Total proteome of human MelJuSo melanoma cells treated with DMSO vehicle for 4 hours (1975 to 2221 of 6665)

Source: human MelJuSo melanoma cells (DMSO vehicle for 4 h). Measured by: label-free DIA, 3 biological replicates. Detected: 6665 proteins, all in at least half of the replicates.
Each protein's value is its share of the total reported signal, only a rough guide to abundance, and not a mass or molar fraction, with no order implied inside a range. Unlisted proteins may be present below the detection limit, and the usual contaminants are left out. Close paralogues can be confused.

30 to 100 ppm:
AAGAB – Alpha- and gamma-adaptin-binding protein p34
ABHD10 – Palmitoyl-protein thioesterase ABHD10, mitochondrial
ABRAXAS2 – BRISC complex subunit Abraxas 2
ACADSB – Short/branched chain specific acyl-CoA dehydrogenase, mitochondrial
ACTR10 – Actin-related protein 10
ADD1 – Alpha-adducin
ADNP – Activity-dependent neuroprotector homeobox protein
AFG3L2 – Mitochondrial inner membrane m-AAA protease component AFG3L2
AKAP12 – A-kinase anchor protein 12
ALDOC – Fructose-bisphosphate aldolase C
ANAPC7 – Anaphase-promoting complex subunit 7
APOBEC3C – DNA dC->dU-editing enzyme APOBEC-3C
ARF6 – ADP-ribosylation factor 6
ARHGAP1 – Rho GTPase-activating protein 1
ARHGAP18 – Rho GTPase-activating protein 18
ARMC1 – Armadillo repeat-containing protein 1
ARPC1A – Actin-related protein 2/3 complex subunit 1A
ATAD1 – Outer mitochondrial transmembrane helix translocase
ATP5F1EP2 – ATP synthase subunit epsilon-like protein, mitochondrial
ATP5MJ – ATP synthase F(0) complex subunit j, mitochondrial
ATP6V0A1 – V-type proton ATPase 116 kDa subunit a 1
BAG2 – BAG family molecular chaperone regulator 2
BAG5 – BAG family molecular chaperone regulator 5
BRD4 – Bromodomain-containing protein 4
C11orf68 – UPF0696 protein C11orf68
CABP7 – Calcium-binding protein 7
CANT1 – Soluble calcium-activated nucleotidase 1
CAPZA2 – F-actin-capping protein subunit alpha-2
CAVIN1 – Caveolae-associated protein 1
CBX8 – Chromobox protein homolog 8
CCAR1 – Cell division cycle and apoptosis regulator protein 1
CCDC86 – Coiled-coil domain-containing protein 86
CD320 – CD320 antigen
CDKN2AIPNL – CDKN2AIP N-terminal-like protein
CHERP – Calcium homeostasis endoplasmic reticulum protein
CHMP2B – Charged multivesicular body protein 2b
CISD2 – CDGSH iron-sulfur domain-containing protein 2
CIT – Citron Rho-interacting kinase
CLPX – ATP-dependent clpX-like chaperone, mitochondrial
CNPY2 – Protein canopy homolog 2
COMMD6 – COMM domain-containing protein 6
COPS6 – COP9 signalosome complex subunit 6
CORO7 – Coronin-7
COX7C – Cytochrome c oxidase subunit 7C, mitochondrial
CRK – Adapter molecule crk
CSTF1 – Cleavage stimulation factor subunit 1
CTHRC1 – Collagen triple helix repeat-containing protein 1
CTSL – Procathepsin L
DCPS – m7GpppX diphosphatase
DCTN3 – Dynactin subunit 3
DDX23 – Probable ATP-dependent RNA helicase DDX23
DERA – Deoxyribose-phosphate aldolase
DHX33 – ATP-dependent RNA helicase DHX33
DIS3 – Exosome complex exonuclease RRP44
DIS3L2 – DIS3-like exonuclease 2
DNMT1 – DNA (cytosine-5)-methyltransferase 1
DYNC1I2 – Cytoplasmic dynein 1 intermediate chain 2
ECH1 – Delta(3,5)-Delta(2,4)-dienoyl-CoA isomerase, mitochondrial
EDC3 – Enhancer of mRNA-decapping protein 3
EIF1AD – Probable RNA-binding protein EIF1AD
ELF1 – ETS-related transcription factor Elf-1
EOGT – EGF domain-specific O-linked N-acetylglucosamine transferase
EPS15 – Epidermal growth factor receptor substrate 15
ERO1B/ERO1A – ERO1-like protein beta
EXOSC5 – Exosome complex component RRP46
FAHD1 – Oxaloacetate tautomerase FAHD1, mitochondrial
FASTKD2 – FAST kinase domain-containing protein 2, mitochondrial
FHL2 – Four and a half LIM domains protein 2
FKBP3 – Peptidyl-prolyl cis-trans isomerase FKBP3
FOXK1 – Forkhead box protein K1
FTO – Alpha-ketoglutarate-dependent dioxygenase FTO
GAPVD1 – GTPase-activating protein and VPS9 domain-containing protein 1
GATAD2A – Transcriptional repressor p66-alpha
GEMIN4 – Gem-associated protein 4
GIT1 – ARF GTPase-activating protein GIT1
GMFB – Glia maturation factor beta
GMPPB – Mannose-1-phosphate guanylyltransferase catalytic subunit beta
GNA13 – Guanine nucleotide-binding protein subunit alpha-13
GNPAT – Dihydroxyacetone phosphate acyltransferase
GPN1 – GPN-loop GTPase 1
GSTK1 – Glutathione S-transferase kappa 1
GTF2E2 – Transcription initiation factor IIE subunit beta
GTF2F2 – General transcription factor IIF subunit 2
GTF2I – General transcription factor II-I
GTF3C1 – General transcription factor 3C polypeptide 1
GYG1 – Glycogenin-1
HAUS4 – HAUS augmin-like complex subunit 4
HDGFL2 – Hepatoma-derived growth factor-related protein 2
HMGA1 – High mobility group protein HMG-I/HMG-Y
HTATSF1 – 17S U2 SnRNP complex component HTATSF1
IDH2 – Isocitrate dehydrogenase [NADP], mitochondrial
IMPDH1 – Inosine-5'-monophosphate dehydrogenase 1
INTS11 – Integrator complex subunit 11
IREB2 – Iron-responsive element-binding protein 2
ITGAV – Integrin alpha-V
KLC1 – Kinesin light chain 1
KMT2C – Histone-lysine N-methyltransferase 2C
LAS1L – Ribosomal biogenesis protein LAS1L
LATS1 – Serine/threonine-protein kinase LATS1
LPCAT2 – Lysophosphatidylcholine acyltransferase 2
LPXN – Leupaxin
LSG1 – Large subunit GTPase 1 homolog
LSM6 – U6 snRNA-associated Sm-like protein LSm6
LYAR – Cell growth-regulating nucleolar protein
LZIC – Protein LZIC
MAPK3 – Mitogen-activated protein kinase 3
MBNL1 – Muscleblind-like protein 1
MEA1 – Male-enhanced antigen 1
MEMO1 – Protein MEMO1
MICAL3 – [F-actin]-monooxygenase MICAL3
MLLT11 – Protein AF1q
MOCS2 – Molybdopterin synthase sulfur carrier subunit
MPDU1 – Mannose-P-dolichol utilization defect 1 protein
MPHOSPH6 – M-phase phosphoprotein 6
MRE11 – Double-strand break repair protein MRE11
MRGBP – MRG/MORF4L-binding protein
MRPL2 – Large ribosomal subunit protein uL2m
MRPL21 – Large ribosomal subunit protein bL21m
MRPL23 – Large ribosomal subunit protein uL23m
MRPL44 – Large ribosomal subunit protein mL44
MRPS16 – Small ribosomal subunit protein bS16m
MRPS18B – Small ribosomal subunit protein mS40
MRPS23 – Small ribosomal subunit protein mS23
MRPS35 – Small ribosomal subunit protein mS35
MTX2 – Metaxin-2
MVB12A – Multivesicular body subunit 12A
MYO1B – Unconventional myosin-Ib
MYO6 – Unconventional myosin-VI
NCAPH – Condensin complex subunit 2
NCOR1 – Nuclear receptor corepressor 1
NDUFA10 – NADH dehydrogenase [ubiquinone] 1 alpha subcomplex subunit 10, mitochondrial
NDUFB4 – NADH dehydrogenase [ubiquinone] 1 beta subcomplex subunit 4
NDUFS2 – NADH dehydrogenase [ubiquinone] iron-sulfur protein 2, mitochondrial
NDUFS7 – NADH dehydrogenase [ubiquinone] iron-sulfur protein 7, mitochondrial
NENF – Neudesin
NHP2 – H/ACA ribonucleoprotein complex subunit 2
NKRF – NF-kappa-B-repressing factor
NOP10 – H/ACA ribonucleoprotein complex subunit 3
NPC1 – NPC intracellular cholesterol transporter 1
NPLOC4 – Nuclear protein localization protein 4 homolog
NRBP1 – Nuclear receptor-binding protein
NUCB2 – Nucleobindin-2
NUCKS1 – Nuclear ubiquitous casein and cyclin-dependent kinase substrate 1
NUDCD2 – NudC domain-containing protein 2
NUDT16 – U8 snoRNA-decapping enzyme
OSTF1 – Osteoclast-stimulating factor 1
PAAF1 – Proteasomal ATPase-associated factor 1
PACSIN2 – Protein kinase C and casein kinase substrate in neurons protein 2
PAIP1 – Polyadenylate-binding protein-interacting protein 1
PASK – PAS domain-containing serine/threonine-protein kinase
PDCL3 – Phosducin-like protein 3
PDXK – Pyridoxal kinase
PELO – Protein pelota homolog
PELP1 – Proline-, glutamic acid- and leucine-rich protein 1
PGP – Glycerol-3-phosphate phosphatase
PLBD2 – Putative phospholipase B-like 2
PMM2 – Phosphomannomutase 2
PMVK – Phosphomevalonate kinase
POGLUT3 – Protein O-glucosyltransferase 3
POGZ – Pogo transposable element with ZNF domain
POLA2 – DNA polymerase alpha subunit B
POLD2 – DNA polymerase delta subunit 2
POLR2D – DNA-directed RNA polymerase II subunit RPB4
POLR3B – DNA-directed RNA polymerase III subunit RPC2
PPAT – Amidophosphoribosyltransferase
PPIG – Peptidyl-prolyl cis-trans isomerase G
PPP2R5C – Serine/threonine-protein phosphatase 2A 56 kDa regulatory subunit gamma isoform
PPP5D1 – Protein PPP5D1
PPP6R3 – Serine/threonine-protein phosphatase 6 regulatory subunit 3
PRIM1 – DNA primase small subunit
PRKCA – Protein kinase C alpha type
PRPSAP2 – Phosphoribosyl pyrophosphate synthase-associated protein 2
PRRC1 – Protein PRRC1
PSMD10 – 26S proteasome non-ATPase regulatory subunit 10
PTBP3 – Polypyrimidine tract-binding protein 3
PTPN11 – Tyrosine-protein phosphatase non-receptor type 11
PTPRF – Receptor-type tyrosine-protein phosphatase F
PYCR2 – Pyrroline-5-carboxylate reductase 2
PYGL – Glycogen phosphorylase, liver form
QNG1 – Queuosine 5'-phosphate N-glycosylase/hydrolase
QSOX2 – Sulfhydryl oxidase 2
RAB32 – Ras-related protein Rab-32
RAPGEF6 – Rap guanine nucleotide exchange factor 6
RB1 – Retinoblastoma-associated protein
RBM27 – RNA-binding protein 27
RBM4 – RNA-binding protein 4
RDH11 – Retinol dehydrogenase 11
RELA – Transcription factor p65
RER1 – Protein RER1
REXO2 – Oligoribonuclease, mitochondrial
RIC8A – Chaperone Ric-8A
RNF31 – E3 ubiquitin-protein ligase RNF31
S100A13 – Protein S100-A13
SCD – Stearoyl-CoA desaturase
SCO1 – Protein SCO1 homolog, mitochondrial
SCYL1 – N-terminal kinase-like protein
SCYL2 – SCY1-like protein 2
SEC14L2 – SEC14-like protein 2
SERINC1 – Serine incorporator 1
SH3PXD2B – SH3 and PX domain-containing protein 2B
SKIC3 – Superkiller complex protein 3
SLC25A1 – Tricarboxylate transport protein, mitochondrial
SLC25A12/SLC25A13 – Electrogenic aspartate/glutamate antiporter SLC25A12, mitochondrial
SMCHD1 – Structural maintenance of chromosomes flexible hinge domain-containing protein 1
SNRNP40 – U5 small nuclear ribonucleoprotein 40 kDa protein
SNX2 – Sorting nexin-2
SPAG5 – Sperm-associated antigen 5
SPRYD4 – SPRY domain-containing protein 4
SUPT4H1 – Transcription elongation factor SPT4
SURF6 – Surfeit locus protein 6
TBCC – Tubulin-specific chaperone C
TCERG1 – Transcription elongation regulator 1
TDRD3 – Tudor domain-containing protein 3
TFAM – Transcription factor A, mitochondrial
THOC1 – THO complex subunit 1
THOC7 – THO complex subunit 7
TIMM44 – Mitochondrial import inner membrane translocase subunit TIM44
TIMP2 – Metalloproteinase inhibitor 2
TJP1 – Tight junction protein 1
TMED2 – Transmembrane emp24 domain-containing protein 2
TMEM115 – Transmembrane protein 115
TMEM126A – Transmembrane protein 126A
TMF1 – TATA element modulatory factor
TRAPPC3 – Trafficking protein particle complex subunit 3
TRIM2 – Tripartite motif-containing protein 2
TRIP12 – E3 ubiquitin-protein ligase TRIP12
TSG101 – Tumor susceptibility gene 101 protein
TSPAN3 – Tetraspanin-3
TTC1 – Tetratricopeptide repeat protein 1
TUBGCP2 – Gamma-tubulin complex component 2
TWF2 – Twinfilin-2
TXN2 – Thioredoxin, mitochondrial
UBE2V2 – Ubiquitin-conjugating enzyme E2 variant 2
UBE2Z – Ubiquitin-conjugating enzyme E2 Z
UPP1 – Uridine phosphorylase 1
UQCR10 – Cytochrome b-c1 complex subunit 9
UQCRQ – Cytochrome b-c1 complex subunit 8
UTP4 – U3 small nucleolar RNA-associated protein 4 homolog
VAPA – Vesicle-associated membrane protein-associated protein A
VPS25 – Vacuolar protein-sorting-associated protein 25
VPS37B – Vacuolar protein sorting-associated protein 37B
WDFY1 – WD repeat and FYVE domain-containing protein 1
WDR5 – WD repeat-containing protein 5
YME1L1 – ATP-dependent zinc metalloprotease YME1L1
YRDC – Threonylcarbamoyl-AMP synthase
ZNF687 – Zinc finger protein 687
ZRANB2 – Zinc finger Ran-binding domain-containing protein 2